Homo sapiens Cyclic AMP-dependent transcription factor ATF-6 alpha (ATF6) [P18850]

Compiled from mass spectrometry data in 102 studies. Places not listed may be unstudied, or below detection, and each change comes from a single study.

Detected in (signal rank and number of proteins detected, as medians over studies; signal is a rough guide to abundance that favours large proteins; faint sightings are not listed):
blood plasma	rank 580 of 840 (1 study)
fibroblasts (Homo sapiens with Human betaherpesvirus 5)	rank 1800 of 6900 (1 study)
D283 Med cells	rank 3800 of 9600 (1 study)
Flp-In T-REx 293 cells	rank 3600 of 8300 (1 study)
BeWo b30 cells	rank 2300 of 3300 (1 study)
interventricular septum	rank 2900 of 5400 (1 study)
MDA-MB-231 cells	rank 3900 of 9300 (3 studies, 3400 to 5600)
embryoid bodies	rank 3500 of 7200 (1 study)
induced pluripotent stem cells	rank 3700 of 8000 (3 studies, 3400 to 6400)
NCI-H1975 cells	rank 3800 of 7900 (1 study)
BLM cells	rank 3800 of 7700 (1 study)
HFFF-TERT fibroblasts (Homo sapiens with human cytomegalovirus)	rank 3800 of 7300 (1 study)
LPS141 cells	rank 4000 of 8200 (1 study)
HFFF-TERT fibroblasts (Homo sapiens with Human betaherpesvirus 5)	rank 4000 of 7800 (1 study)
JJN-3 cells	rank 4100 of 8400 (1 study)
trophectoderm-like cells	rank 4300 of 8600 (1 study)
NCI-H2030 cells	rank 4200 of 7900 (1 study)
SK-MEL-147 cells	rank 4200 of 8000 (1 study)
A431 cells	rank 4300 of 7900 (1 study)
NB1 cells	rank 4400 of 8300 (2 studies, 2400 to 6400)
proximal tubular epithelial cells	rank 3900 of 6400 (1 study)
NCI-H929 cells	rank 4600 of 8500 (1 study)
K562 cells	rank 4400 of 7500 (3 studies, 4200 to 4700)
fibroblasts	rank 4500 of 7300 (3 studies, 4000 to 4700)
foreskin fibroblasts	rank 4500 of 7200 (1 study)
osteosarcoma cells	rank 4500 of 7100 (1 study)
SH-SY5Y cells	rank 5000 of 8700 (1 study)
HEK293T cells	rank 4800 of 8200 (2 studies, 2700 to 6900)
blood outgrowth endothelial cells	rank 4900 of 8300 (1 study)
iPSC-derived dopaminergic neurons	rank 5100 of 8800 (1 study)
KCNR cells	rank 5000 of 8700 (1 study)
hTERT RPE-1 cells	rank 4600 of 7100 (1 study)
fibroblasts (Homo sapiens with Murine respirovirus)	rank 4600 of 7300 (1 study)
MD55A3 cells	rank 4800 of 7700 (1 study)
giant cell tumor of bone cells	rank 4600 of 7000 (1 study)
SK-MEL-2 cells	rank 4900 of 8000 (1 study)
SUM159PT cells	rank 4700 of 7200 (1 study)
Mast97 cells	rank 5200 of 8700 (1 study)
liver endothelial cells	rank 5100 of 8400 (1 study)
1321N1 cells	rank 5800 of 11000 (1 study)
umbilical vein endothelial cells	rank 4500 of 6500 (1 study)
PSN1 cells	rank 5400 of 8900 (1 study)
renal proximal tubular epithelial cells (Homo sapiens with BK polyomavirus)	rank 4900 of 7500 (1 study)
T-ALL cells	rank 4900 of 7500 (1 study)
MAST109 cells	rank 5300 of 8700 (1 study)
cancer cell lines	rank 4900 of 7300 (1 study)
brain endothelial cells	rank 5300 of 8500 (1 study)
HT-1080 cells	rank 5400 of 8500 (2 studies, 5000 to 5700)
CD4+ T cells	rank 5100 of 7700 (1 study)
aortic endothelial cells	rank 5400 of 8600 (1 study)
renal proximal tubular epithelial cells	rank 5100 of 7500 (1 study)
1BR3-hTERT cells	rank 5100 of 7400 (1 study)
HEK293 cells	rank 5900 of 9800 (2 studies, 4600 to 7100)
HepG2 cells	rank 5400 of 8200 (2 studies, 5100 to 5700)
cardiac endothelial cells	rank 5500 of 8400 (1 study)
cultured cancer cells	rank 5600 of 8300 (1 study)
HUVEC	rank 5700 of 8500 (1 study)
kidney endothelial cells	rank 5700 of 8500 (1 study)
BT-20 cells	rank 5600 of 8100 (1 study)
lung endothelial cells	rank 5700 of 8500 (1 study)
T-REx-293 cells	rank 5900 of 8900 (1 study)
PANC-1 cells	rank 5800 of 8600 (1 study)
HCT116 cells	rank 6100 of 9600 (2 studies, 5100 to 7100)
kidney tubular epithelial cells	rank 6200 of 9200 (1 study)
LS180 cells	rank 7100 of 11000 (1 study)
iPSC-derived cardiomyocytes	rank 7300 of 11000 (1 study)
MDA-MB-468 cells	rank 7300 of 11000 (1 study)

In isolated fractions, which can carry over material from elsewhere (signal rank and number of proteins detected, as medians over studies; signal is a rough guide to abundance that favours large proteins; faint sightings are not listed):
HEK293T cells, SEC61b-positive ER membrane vesicles	rank 160 of 1700 (1 study)
HEK293T cells, REEP5-positive ER membrane vesicles	rank 270 of 3700 (1 study)
blood serum, depleted of abundant proteins	rank 190 of 1200 (1 study)
WI-26 fibroblasts, culture medium	rank 300 of 2000 (1 study)
blood plasma, depleted of abundant proteins	rank 420 of 2000 (2 studies, 150 to 680)
HEK293T cells, microsomes	rank 1600 of 6400 (1 study)

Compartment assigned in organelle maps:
endoplasmic reticulum	HEK293 cells, THP-1 cells
nuclear outer membrane-endoplasmic reticulum membrane network	HEK293 cells

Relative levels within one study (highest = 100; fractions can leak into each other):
urinary tract cancer cells 100, soft tissue cancer cell lines 88, endometrium cancer cell lines 85, central nervous system cancer cell lines 68, down to haematopoietic and lymphoid cancer cell lines 45
HCC38 cells 100, HCC1143 cells 43, CAL-51 cells 41, BT-20 cells 40, down to MCF7 cells 28
Jurkat cells 100, A3 cells 81, TANOUE cells 73, RPMI-8402 cells 70, down to SUP-B15 cells 33
NCI-H1975 cells 100, BLM cells 95, LPS141 cells 88, A431 cells 75, down to MCF7 cells 14
fractions of HEK293T cells: REEP5-positive ER membrane vesicles 100, microsomes 13, whole 4
fractions of HEK293T cells: SEC61b-positive ER membrane vesicles 100, microsomes 16, whole 5

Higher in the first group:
differentiated polarized monolayers of human ARPE-19 cells; LPS (24 h) vs untreated: 1.5x (n=3)
primary B cells isolated from human peripheral blood and cultured; EBV infection (2 days) vs uninfected: 2.2x (n=3)
primary B cells isolated from human peripheral blood and cultured; EBV infection (4 days) vs uninfected: 1.7x (n=3)
primary B cells isolated from human peripheral blood and cultured; EBV infection (7 days) vs uninfected: 2x (n=3)
primary B cells isolated from human peripheral blood and cultured; EBV infection (14 days) vs uninfected: 2.2x (n=3)
newly synthesized secreted proteins in culture medium of patient-derived colon organoids; microsatellite stable colorectal cancer vs healthy colon: 15x (n=3)
cultured human cells; FBL knockdown vs scrambled control, 96 h: 1.5x (n=3)
human H460 lung cancer cells; TM9SF2 knockdown vs non-targeting shRNA control: 1.5x (n=3)
human HCT116 colorectal cancer cells; BRG1 knockout after 8 months vs early time point: 1.5x (n=2)
human HCT116 cells with auxin-inducible degron-tagged UPF1; auxin-induced UPF1 depletion (18 h) vs DMSO: 1.5x (n=5)
human HCT116 cells with auxin-inducible degron-tagged UPF1; auxin-induced UPF1 depletion (24 h) vs DMSO: 1.8x (n=4)
human HEK293 cells; AOX expression in COX6B1 knockout vs COX6B1 knockout: 2.7x (n=3)
human HEK293T cells; chronic heat stress 39 °C for 4 days vs 37 °C, wild type: 1.5x (n=3)
human HEK293T cells; chronic heat stress 39 °C for 1 day vs 37 °C, Hsp90α knockout: 1.7x (n=3)
human HEK293T cells; chronic heat stress 39 °C for 4 days vs 37 °C, Hsp90α knockout: 2.8x (n=3)
human HEK293T cells; MG132 vs DMSO in complete medium: 3.9x (n=4)
human HEK293T cells; MG132 vs DMSO in cysteine-free medium: 5.4x (n=4)
human HepG2 hepatoma cells; diclofenac plus interleukin-6 vs interleukin-6 alone: 2.1x (n=3)
human HepG2 hepatoma cells; diclofenac vs DMSO vehicle: 1.8x (n=3)
human HFFF-TERT fibroblasts; MG132 (from 2 h after infection) vs no MG132, in vaccinia virus infection at 12 h: 3.7x (n=3)
human IMR90 lung fibroblasts; 8 uM Bortezomib (4 h) vs untreated, proliferative cells: 1.9x (n=4)
human IMR90 lung fibroblasts; 8 uM Bortezomib (4 h) vs untreated, senescent cells: 2x (n=4)
H9 human embryonic stem cells differentiating into induced neurons by NGN2 induction; day 1 vs day 0 of neuronal differentiation: 1.4x (n=2)
human K562 leukemia cells; CDS2 knockout vs control sgRNA: 1.6x (n=4)
early-stage non-small cell lung cancer tumours; large cell neuroendocrine carcinoma vs adenocarcinoma: 1.3x (n=10)
human LX2 hepatic stellate cells; A-83-01 vs no inhibitor, both with TGFb: 1.7x (n=3)
human LX2 hepatic stellate cells; 25% cell-free amniotic fluid vs none, both with TGFb: 1.6x (n=3)
conditioned medium of human MIA PaCa-2 cells; MMP15 siRNA vs control siRNA: 1.6x (n=3)
human NCI-H1944 lung adenocarcinoma cells; IFN-γ (48 h) vs no IFN-γ, both with negative control siRNA: 1.5x (n=3)
human NCI-H1944 lung adenocarcinoma cells; IFN-γ (48 h) vs no IFN-γ, both with PTP4A1 siRNA: 1.5x (n=3)
human OPM2 multiple myeloma cells; 100 nM carfilzomib (4 h) vs DMSO: 1.7x (n=3)
human OPM2 multiple myeloma cells; 3 nM carfilzomib (16 h) vs DMSO: 2.3x (n=3)
in vitro differentiated human SGBS adipocytes; 10 µM TBBPA vs DMSO (8 days): 3x (n=4)
in vitro differentiated human SGBS adipocytes; 10 µM TCBPA vs DMSO (8 days): 1.9x (n=4)
human SK-MEL-2 melanoma cells; CDS2 knockout vs control sgRNA: 2.1x (n=4)
secreted proteins in culture medium of human WI-26 fibroblasts; GRASP55 knockout vs wild type: 1.6x (n=4)

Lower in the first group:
human 1BR3-hTERT immortalized fibroblasts; 6 Gy irradiation (48 h) vs untreated, in PBRM1 knockout cells: 1.4x (n=2)
human A549 cells; influenza A virus infection (18 h) vs mock: quantified only in mock (n=3)
human Calu-3 cells; SARS-CoV-2 infection (24 h) vs mock: 3.9x (n=3)
cultured human cells (FamC set); Torin vs DMSO: 1.4x (n=4)
human HEK293 cells; COX6B1 knockout vs wild type: 2.5x (n=3)
human HFFF-TERT fibroblasts; vaccinia virus 12 h vs 18 h mock: 1.5x (n=3)
human HFFF-TERT fibroblasts; vaccinia virus 18 h vs 18 h mock: 1.5x (n=3)
NP-40-insoluble fraction of human IMR90 lung fibroblasts; replicative senescent vs proliferative, both ATP-supplemented: 1.6x (n=4)
proliferative early-passage human IMR90 lung fibroblasts; Inflachromene (5 days) vs untreated: 1.6x (n=3)
proliferative early-passage human IMR90 lung fibroblasts; serum starvation (0.01% FBS, 1 day) vs complete medium: 1.9x (n=3)
induced hepatocytes differentiated from human iPSCs in culture vs human induced pluripotent stem cells; induced hepatocytes vs iPSCs, both control: quantified only in iPSC control (n=5)
human KOLF2.1J iPSCs differentiated into neurons in culture; day 21 of neuronal differentiation vs undifferentiated iPSCs: 16x (n=5)
human K562 chronic myeloid leukemia cells and their imatinib-resistant derivative ImR; imatinib vs untreated in K562: 1.5x (n=4)
human MDA-MB-231 breast cancer cells; CD44 siRNA knockdown vs control: 1.5x (n=3)
human MDA-MB-231 breast cancer cells; palbociclib (7 days) vs DMSO, in serum-containing medium: 1.3x (n=2)
human MM.1S multiple myeloma cells; E14 (1 µM, 18 h) vs DMSO: 7.2x (n=4)
human OV231 ovarian cancer cells; wheldone (1 µM, 24 h) vs DMSO: 1.5x (n=3)
human PANC-1 pancreatic cancer cells; RMC-7977 (168 h) vs DMSO: 1.7x (n=3)
human PaTu-8902 pancreatic cancer cells; 5 uM brequinar (24 h) vs DMSO: 1.6x (n=3)
primary proximal tubular epithelial cells cultured from human kidney; hypoxia (1% O2, 24 h) vs normoxia (20% O2, 24 h): 1.4x (n=3)
human SEM B-cell acute lymphoblastic leukemia cells carrying an auxin-inducible degron on CTCF; CTCF degradation by IAA (24 h) vs untreated: 1.5x (n=3)
human SEM B-cell acute lymphoblastic leukemia cells carrying an auxin-inducible degron on CTCF; CTCF degradation by IAA (48 h) vs untreated: 1.4x (n=3)
human SW1222 colorectal cancer cells; hypoxia vs normoxia, both at pH 7.4: 1.6x (n=3)
human SW1222 colorectal cancer cells; hypoxia vs normoxia, both at pH 6.4: 1.9x (n=3)
human SW1222 colorectal cancer cells; acidic pH 6.4 vs pH 7.4, both in hypoxia: 1.8x (n=3)

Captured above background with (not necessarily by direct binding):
anti-HA pull-downs from human A549 cells constitutively expressing HA-tagged proteins; HA-calnexin pull-down vs HA tag alone, mock-infected: quantified only in CNX mock (n=4)
RHBDL4 substrate-trap pull-downs from human cells; RHBDL4 Dap trap vs catalytically dead Ala RHBDL4: quantified only in Dap trap (n=3)
immunoprecipitates from DSP-crosslinked human HCT116 cells; anti-PDZD8 immunoprecipitation vs no-antibody control: quantified only in PDZD8 IP (n=3)
immunoprecipitates from DSP-crosslinked human HCT116 cells; anti-Protrudin immunoprecipitation vs no-antibody control: quantified only in Protrudin IP (n=3)
streptavidin pull-downs from ER membrane fractions of human HEK293T cells treated with oleic acid; TurboID-TMEM120A vs TurboID-NES: 15x (n=3)
streptavidin pull-downs of biotinylated proteins from human MRC-5/hTERT lung fibroblasts expressing TurboID fusions; TYK2-TurboID vs TurboID-GFP-NES, no IFN-α2: quantified only in TYK2 0 min (n=3)
streptavidin pull-downs of biotinylated proteins from human MRC-5/hTERT lung fibroblasts expressing TurboID fusions; TYK2-TurboID vs TurboID-GFP-NES, both with IFN-α2 for 20 min: quantified only in TYK2 20 min (n=3)
streptavidin pull-downs of biotinylated proteins from human MRC-5/hTERT lung fibroblasts expressing TurboID fusions; TYK2-TurboID vs TurboID-GFP-NES, both with IFN-α2 for 120 min: quantified only in TYK2 120 min (n=3)
streptavidin pull-downs of biotinylated proteins from human RKO cells expressing TurboID-TRIM52 vs streptavidin pull-downs of biotinylated proteins from human RKO cells expressing TurboID-EGFP; TurboID-TRIM52 pull-down vs TurboID-EGFP pull-down, both untreated: quantified only in TRIM52 untreated (n=3)
streptavidin pull-downs of biotinylated proteins from human RKO cells expressing TurboID-TRIM52 vs streptavidin pull-downs of biotinylated proteins from human RKO cells expressing TurboID-EGFP; TurboID-TRIM52 pull-down vs TurboID-EGFP pull-down, both with epoxomicin: 3.2x (n=3)

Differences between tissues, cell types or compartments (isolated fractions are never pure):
human HEK293T cells expressing cleavable epitope-tagged REEP5; microsomes vs cell lysate: 2.7x higher (n=3)
human HEK293T cells expressing cleavable epitope-tagged SEC61b; microsomes vs cell lysate: 2.7x higher (n=3)

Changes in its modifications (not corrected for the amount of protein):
K201 acetylation (P18850): human HAP1 cells; HDAC3 knockout with catalytically inactive HDAC3 vs wild type: 1.4x higher (n=3)
S16 phosphorylation (P18850): human BT-474 cells; 10% serum (10 min) vs untreated: 12x higher (n=4)
S16 phosphorylation (P18850): human cardiac myocytes (HCM) in culture; 10% serum (10 min) vs untreated: 5.5x higher (n=4)
S16 phosphorylation (P18850): human DLD-1 cells; 10% serum (10 min) vs untreated: 12x higher (n=4)
S16 phosphorylation (P18850): human MIA PaCa-2 cells; 10% serum (10 min) vs untreated: 4.7x higher (n=4)
S16 phosphorylation (P18850): human ML-1 cells; 10% serum (10 min) vs untreated: 27x higher (n=4)
S94 phosphorylation (P18850): human D425 medulloblastoma cells; bFGF (50 ng/ml, 5 min) vs PBS, both with Prostetin pretreatment: 1.4x higher (n=3)
S94 phosphorylation (P18850): human DLD-1 cells; 10% serum (10 min) vs untreated: 41x higher (n=4)
S94 phosphorylation (P18850): human HCT116 cells; Salmonella infection (30 min) vs uninfected: 1.6x higher (n=3)
S94 phosphorylation (P18850): human HepG2 cells; 10% serum (10 min) vs untreated: 240x higher (n=4)
T166 phosphorylation (P18850): human pancreatic ductal adenocarcinoma cells; copanlisib (24 h) vs vehicle control (24 h): 3.2x lower (n=3)
T166 phosphorylation (P18850): human pancreatic ductal adenocarcinoma cells; copanlisib plus subasumstat (24 h) vs vehicle control (24 h): 2.5x lower (n=3)
T166 phosphorylation (P18850): human pluripotent stem cells differentiating into cerebral organoids; 4 days vs 0 min of differentiation: 1.6x lower (n=4)
T166 phosphorylation (P18850): human pluripotent stem cells differentiating into cerebral organoids; 8 days vs 0 min of differentiation: 1.6x lower (n=4)